## Arabidopsis thaliana ESP3 – Pre-mRNA-splicing factor ATP-dependent RNA helicase DEAH1

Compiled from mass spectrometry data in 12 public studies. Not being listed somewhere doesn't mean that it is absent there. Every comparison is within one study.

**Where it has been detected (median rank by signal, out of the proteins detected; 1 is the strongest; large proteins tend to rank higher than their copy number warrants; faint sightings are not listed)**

• mature pollen; rank 2500 of 3700 (1 study)
• seed; rank 3800 of 7800 (1 study)
• root; rank 3700 of 6600 (3 studies, 2800 to 4400)

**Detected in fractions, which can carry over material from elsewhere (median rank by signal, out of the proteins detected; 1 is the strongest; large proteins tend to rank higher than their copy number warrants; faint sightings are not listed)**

• leaf nuclei, nuclear extract; rank 460 of 1600 (1 study)

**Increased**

• phosphate vs phosphate-starved [Arabidopsis thaliana suspension cell cultures]: 1.6× (n=4)

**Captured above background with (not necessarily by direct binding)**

• GBPL3-TurboID-3HA pull-down vs wild-type control pull-down [streptavidin pull-downs from biotin-treated 7-day-old Arabidopsis thaliana seedlings]: quantified only in GBPL3 bait (n=2)
• U1 snRNA pull-down vs lacZ control oligonucleotide [formaldehyde-crosslinked seedlings of Arabidopsis thaliana, snRNA pull-downs with biotinylated antisense oligonucleotides]: quantified only in U1 snRNA (n=3)
• ACINUS-TurboID vs TurboID-YFP control [streptavidin pull-downs from 10-day-old Arabidopsis thaliana seedlings]: 24× (n=3)
• ACINUSΔRSB-TurboID vs TurboID-YFP control [streptavidin pull-downs from 10-day-old Arabidopsis thaliana seedlings]: 3.2× (n=3)
• PININ-TurboID vs TurboID-YFP control [streptavidin pull-downs from 10-day-old Arabidopsis thaliana seedlings]: 38× (n=3)
• SR45-TurboID vs TurboID-YFP control [streptavidin pull-downs from 10-day-old Arabidopsis thaliana seedlings]: 110× (n=3)
• ACINUS-VENUS-TurboID pull-down vs YFP-TurboID control pull-down [anti-GFP pull-downs from nucleus-enriched extracts of 10-day-old Arabidopsis thaliana seedlings]: quantified only in ACINUS bait (n=3)
• RSB-TurboID pull-down vs YFP-TurboID control [streptavidin pull-downs from biotin-treated Arabidopsis thaliana seedlings expressing TurboID fusions]: 10× (n=3)